Co-purifying proteins of the PAD4 R314A cavity variant versus wild-type PAD4 in immune-activated Arabidopsis thaliana leaves

PAD4 partners with EDS1, and a surface around a cavity in the heterodimer's C-terminal EP domain is thought to carry its signal. Arg314 lines this cavity on the PAD4 side. YFP-tagged wild-type PAD4 or the R314A variant, each expressed from the PAD4 promoter in a pad4 sag101 double mutant, was pulled down on GFP-trap beads. Leaves were harvested 6 hours after infiltration with Pseudomonas fluorescens Pf0-1 delivering AvrRps4, which triggers effector-triggered immunity.

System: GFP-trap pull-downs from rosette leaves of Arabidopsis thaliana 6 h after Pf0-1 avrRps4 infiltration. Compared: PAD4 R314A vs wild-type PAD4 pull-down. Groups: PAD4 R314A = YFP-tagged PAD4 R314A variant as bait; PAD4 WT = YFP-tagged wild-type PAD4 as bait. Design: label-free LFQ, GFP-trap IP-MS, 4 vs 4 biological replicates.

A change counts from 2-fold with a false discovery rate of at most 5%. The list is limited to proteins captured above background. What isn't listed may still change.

Of 775 proteins tested, 2 were higher and 62 lower in “PAD4 R314A” than in “PAD4 WT”.

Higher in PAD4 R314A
ATP synthase subunit b, chloroplastic (atpF): 2.8-fold; Aquaporin PIP2-1 (PIP2-1): 2.7-fold.

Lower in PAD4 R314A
Photosystem I reaction center subunit psaK, chloroplastic (PSAK): 26-fold; Disease resistance protein (TIR-NBS-LRR class) family (AT5G41750): 21-fold; Disease resistance protein (TIR-NBS class) (At1g66090): 20-fold; RPW8-like protein 4 (HR4): 12-fold; Beta-glucosidase 26, peroxisomal (BGLU26): 11-fold; Glutamate dehydrogenase 2 (GDH2): 7.2-fold; Coatomer subunit beta'-2 (At1g52360): 6.9-fold; Phosphoinositide phospholipase C 2 (PLC2): 6.7-fold; GYF domain-containing protein (AT1G24300): 6.7-fold; 3-oxo-Delta(4,5)-steroid 5-beta-reductase (VEP1): 6.2-fold; Chaperone protein dnaJ 2 (ATJ2): 5.7-fold.
Mitochondrial phosphate carrier protein 3, mitochondrial (MPT3): 4.9-fold; Photosystem II D2 protein (psbD): 4.7-fold; Protein transport protein SEC31 homolog B (SEC31B): 4.6-fold; LIM domain-containing protein WLIM2b (WLIM2B): 4.6-fold; Pentatricopeptide repeat-containing protein At4g16390, chloroplastic (P67): 4.6-fold; NADH dehydrogenase [ubiquinone] iron-sulfur protein 2 (NAD7): 4.4-fold; Disease resistance protein ADR2 (ADR2): 4.2-fold; Mitochondrial adenine nucleotide transporter ADNT1 (ADNT1): 3.9-fold; Molecular chaperone Hsp40/DnaJ family protein (AT4G39960.1): 3.8-fold; V-type proton ATPase subunit B1 (VHA-B1/VHA-B3): 3.8-fold; Protein REDUCED CHLOROPLAST COVERAGE 1 (REC1): 3.8-fold.
Kinase-related protein of unknown function (DUF1296) (At1g29350): 3.8-fold; 14-3-3-like protein GF14 chi (GRF1): 3.8-fold; Bifunctional aspartate aminotransferase and glutamate/aspartate-prephenate aminotransferase (PAT): 3.7-fold; Chlorophyll a-b binding protein 3, chloroplastic (LHCB3): 3.5-fold; Dolichyl-diphosphooligosaccharide--protein glycosyltransferase 48 kDa subunit (OST48): 3.5-fold; IQ domain-containing protein IQM1 (IQM1): 3.4-fold; RuvB-like protein 1 (RIN1): 3.4-fold; Heat shock protein 90-2 (HSP90-2/HSP90-3/HSP90-4): 3.2-fold; Alpha-glucan phosphorylase 1 (PHS1): 3.2-fold; DNA repair protein recA homolog 1, chloroplastic (RECA): 3-fold; Disease resistance protein RPP8 (RPP8): 3-fold.
Auxin transport protein BIG (BIG): 2.9-fold; Coatomer subunit epsilon-1 (At1g30630): 2.9-fold; Rhodanese-like/PpiC domain-containing protein 12, chloroplastic (At5g19370): 2.9-fold; Heat shock protein 90-6, mitochondrial (HSP90-6): 2.8-fold; Probable sucrose-phosphatase 2 (SPP2): 2.7-fold; Chaperone protein dnaJ A6, chloroplastic (DJA6): 2.6-fold; NDR1/HIN1-like protein 3 (NHL3): 2.6-fold; PTI1-like tyrosine-protein kinase 1 (PTI11): 2.5-fold; Photosystem I chlorophyll a/b-binding protein 3-1, chloroplastic (LHCA3): 2.5-fold; Membrane metalloprotease ARASP, chloroplastic (ARASP): 2.5-fold; 26S proteasome regulatory subunit 7 homolog A (RPT1A): 2.5-fold.
Glutathione S-transferase U19 (GSTU19): 2.4-fold; Photosystem I reaction center subunit VI-2, chloroplastic (PSAH2/PSAH1): 2.4-fold; ATP synthase epsilon chain, chloroplastic (atpE): 2.3-fold; Chlorophyll a-b binding protein 1, chloroplastic (LHCB1.3): 2.3-fold; Dolichyl-diphosphooligosaccharide--protein glycosyltransferase subunit 2 (RPN2): 2.3-fold; ATPase 2, plasma membrane-type (AHA2): 2.3-fold; Chaperone protein ClpD, chloroplastic (CLPD): 2.3-fold; Tetratricopeptide repeat (TPR)-like superfamily protein (AT1G04530.1): 2.3-fold; unknown protein (AT5G55610): 2.2-fold; homolog of Synechocystis YCF37 (AT2G23670.1): 2.2-fold; unknown protein (AT4G16450.2): 2.2-fold.
Protein RETICULATA-RELATED 4, chloroplastic (RER4): 2.1-fold; 26S proteasome regulatory subunit 4 homolog A (RPT2A/RPT2B): 2.1-fold; NADH dehydrogenase [ubiquinone] iron-sulfur protein 1, mitochondrial (EMB1467): 2.1-fold; Glutathione S-transferase F7 (GSTF7): 2.1-fold; ABC transporter G family member 36 (ABCG36): 2-fold; Peroxisomal and mitochondrial division factor 2 (PMD2): 2-fold; evolutionarily conserved C-terminal region 5 (AT3G13060): 2-fold.

The variant pulls down less of several immune proteins, including the TIR-domain proteins At5g41750 and At1g66090, RPW8-like HR4, ADR2 and phospholipase C2. Many chloroplast and mitochondrial proteins are also reduced, so not every lost protein is a signaling partner. The bait itself is recovered at similar levels from both lines.